Title: 4-aminobutyrate--pyruvate transaminase (LOC100282236) in Zea mays

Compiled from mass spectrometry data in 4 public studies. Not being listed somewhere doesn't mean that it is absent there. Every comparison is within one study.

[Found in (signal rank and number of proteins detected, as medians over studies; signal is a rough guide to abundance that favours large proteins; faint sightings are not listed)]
- leaf [rank 800 of 1500 (1 study)]
- root [rank 1200 of 2200 (3 studies, 720 to 3200)]

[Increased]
- low nitrogen (10% N) vs high nitrogen (100% N), in leaves of popcorn inbred line L80 (low nitrogen use efficiency) at V6 stage: 1.8-fold (n=3)

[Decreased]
- PEG osmotic stress vs control in sensitive line, in leaves of popcorn maize seedlings of the osmotic-sensitive inbred line 1877-3: 1.6-fold (n=3)